**MRH1 (Protein MRH1), Saccharomyces cerevisiae [Q12117]**

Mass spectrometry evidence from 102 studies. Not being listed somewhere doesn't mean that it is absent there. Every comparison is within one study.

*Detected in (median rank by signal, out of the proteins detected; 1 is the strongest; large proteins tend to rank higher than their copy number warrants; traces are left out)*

• cultured cells — rank 430 of 3000 (79 studies, middle half 280 to 730)
• colonies — rank 470 of 2500 (1 study)
• meiotic cells — rank 1200 of 2600 (1 study)

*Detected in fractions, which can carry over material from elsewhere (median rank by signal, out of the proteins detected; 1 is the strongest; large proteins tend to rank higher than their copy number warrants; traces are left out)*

• cultured cells, vacuolar membrane — rank 39 of 2600 (1 study)
• cultured cells, 6,000 g pellet — rank 73 of 4000 (1 study)
• cultured cells, carbonate-washed membranes — rank 88 of 2900 (1 study)
• cultured cells, pellet fraction (high molecular weight complexes) — rank 48 of 830 (1 study)
• cultured cells, 3,000 g pellet — rank 110 of 3900 (1 study)
• cultured cells, 1,000 g pellet — rank 110 of 3900 (1 study)
• cultured cells, insoluble fraction — rank 100 of 3000 (2 studies, 69 to 130)
• cultured cells, 12,000 g pellet — rank 120 of 3600 (1 study)
• cultured cells, nucleus — rank 140 of 3400 (1 study)
• cultured cells, mitochondria — rank 210 of 2900 (4 studies, 100 to 390)
• cultured cells, vacuoles — rank 190 of 1600 (4 studies, 100 to 230)
• cultured cells, crude membranes — rank 320 of 3500 (1 study)
• cultured cells, 24,000 g pellet — rank 320 of 3400 (1 study)
• cultured cells, soluble fraction — rank 280 of 1800 (1 study)
• cultured cells, ER membranes, Rtn1 immunoisolation — rank 300 of 1600 (1 study)
• cultured cells, chromatin — rank 770 of 4300 (2 studies, 440 to 1100)

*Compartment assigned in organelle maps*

• plasma membrane — yeast cells

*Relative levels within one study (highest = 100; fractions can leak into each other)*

• fractions of cultured cells: carbonate-washed membranes 100, ER membranes, Rtn1 immunoisolation 79, crude membranes 40, whole 19
• fractions of cultured cells: 100 kDa filter retentate 100, 50 kDa filter retentate 43, 30 kDa filter retentate 39
• fractions of cultured cells: 3,000 g pellet 100, 1,000 g pellet 97, 6,000 g pellet 86, 12,000 g pellet 65, down to 78,000 g pellet 2

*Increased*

• nitrogen limitation (C/N 30) vs carbon limitation, in Saccharomyces cerevisiae chemostat cultures at dilution rate 0.2 per hour: 4.9x (n=2)
• nitrogen limitation (C/N 50) vs carbon limitation, in Saccharomyces cerevisiae chemostat cultures at dilution rate 0.2 per hour: 8.8x (n=2)
• nitrogen limitation (C/N 115) vs carbon limitation, in Saccharomyces cerevisiae chemostat cultures at dilution rate 0.2 per hour: 6.3x (n=2)
• two-compartment scale-down system with glucose gradients vs single well-mixed chemostat, in glucose-limited chemostat cultures of Saccharomyces cerevisiae CEN.PK113-7D: 1.5x (n=18)

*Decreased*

• tunicamycin (4 h) vs untreated, in wild-type Saccharomyces cerevisiae cells grown in SCD medium: 1.9x (n=4)
• Zeocin vs untreated, in wild-type cells, in chromatin fraction of alpha-factor G1-arrested Saccharomyces cerevisiae cells: 1.6x (n=3)
• spe1 deletion vs wild type, both under 6 h nitrogen starvation, in Saccharomyces cerevisiae BY4741 yeast cells: 1.6x (n=4)
• desiccated and rehydrated soluble fraction vs total lysate, in clarified lysate of Saccharomyces cerevisiae BY4742 cells from log-phase culture: 2.4x (n=3)
• 2 ug/ml tunicamycin (3 h) vs untreated, in whole-cell homogenate of Saccharomyces cerevisiae (strain SSY122) cells grown in SCD medium: 1.7x (n=3)
• ethanol vs glucose as carbon source, wild type, in Saccharomyces cerevisiae cells: 1.9x (n=4)
• oleate vs glucose as carbon source, in whole cells of Saccharomyces cerevisiae strain BY4741: 5.9x (n=4)

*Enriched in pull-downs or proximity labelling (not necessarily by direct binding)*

• eGFP-Atg8 pull-down (wild-type Ede1) vs untagged control, in anti-GFP pull-downs from rapamycin-treated Saccharomyces cerevisiae cells: 11x (n=4)
• Nhp2-myc pull-down vs control pull-down, in anti-myc immunoprecipitates from Saccharomyces cerevisiae cells: quantified only in Nhp2-myc IP (n=3)
• Dhh1-TAP pull-down vs total extract, in TAP-tag purifications from Saccharomyces cerevisiae cells vs total protein extract of Saccharomyces cerevisiae cells: 3.3x (n=3)
• Utp18-GFP pull-down vs GFP alone, both with empty vector, in GFP-Trap pull-downs from baker's yeast cells: 2.5x (n=4)
• Mic60-PA pull-down vs untagged wild-type control, in Protein A affinity purifications from Saccharomyces cerevisiae mitochondria: 3x (n=4)

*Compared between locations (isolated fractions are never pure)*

• pellet vs supernatant fraction, unstressed, in high-speed sedimentation fractions of cross-linked lysate of Saccharomyces cerevisiae cells expressing Myc-tagged Tpk3: 5.3x higher (n=3)
• Elo3-isolated ER membranes vs whole cell lysate, in Saccharomyces cerevisiae cells expressing Elo3 bait grown in SCD complete medium: 7.3x higher (n=3)
• Rtn1-isolated ER membranes vs whole cell lysate, in Saccharomyces cerevisiae cells expressing Rtn1 bait grown in SCD complete medium: 8.4x higher (n=3)

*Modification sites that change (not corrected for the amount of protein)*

• S289 phosphorylation (Q12117): PKA inhibitor vs untreated, in exponential growth, in Saccharomyces cerevisiae cells grown in SD medium: 1.9x higher (n=3)
• S289 phosphorylation (Q12117): 8 days of starvation vs exponential growth, both untreated, in Saccharomyces cerevisiae cells grown in SD medium: 3.1x higher (n=3)
• S289 phosphorylation (Q12117): heat shock vs exponential growth, both untreated, in Saccharomyces cerevisiae cells grown in SD medium: 2.9x lower (n=3)
• S289 phosphorylation (Q12117): nitrogen starvation vs exponential growth, wild type, in Saccharomyces cerevisiae wild-type cells grown in synthetic dextrose complete medium: 2.8x higher (n=6)
• S289 phosphorylation (Q12117): starvation vs exponential growth, in Saccharomyces cerevisiae BY4741 cells: 8.6x higher (n=2)
• S299 phosphorylation (Q12117): 8 days of starvation vs exponential growth, both untreated, in Saccharomyces cerevisiae cells grown in SD medium: 6.2x higher (n=3)
• S299 phosphorylation (Q12117): heat shock vs exponential growth, both untreated, in Saccharomyces cerevisiae cells grown in SD medium: 2.3x lower (n=3)
• S299 phosphorylation (Q12117): starvation vs exponential growth, in Saccharomyces cerevisiae BY4741 cells: 12x higher (n=2)
• T295 phosphorylation (Q12117): nocodazole mitotic arrest (90 min) vs early S-phase (30 min) after release from G1, in W303 Saccharomyces cerevisiae cells synchronized in G1 with alpha factor and released: 2.6x lower (n=3)
• T295 phosphorylation (Q12117): PKA inhibitor vs untreated, in exponential growth, in Saccharomyces cerevisiae cells grown in SD medium: 2x higher (n=3)
• T295 phosphorylation (Q12117): 8 days of starvation vs exponential growth, both untreated, in Saccharomyces cerevisiae cells grown in SD medium: 3.7x higher (n=3)
• T295 phosphorylation (Q12117): heat shock vs exponential growth, both untreated, in Saccharomyces cerevisiae cells grown in SD medium: 2.6x lower (n=3)
• T295 phosphorylation (Q12117): starvation vs exponential growth, in Saccharomyces cerevisiae BY4741 cells: 10x higher (n=2)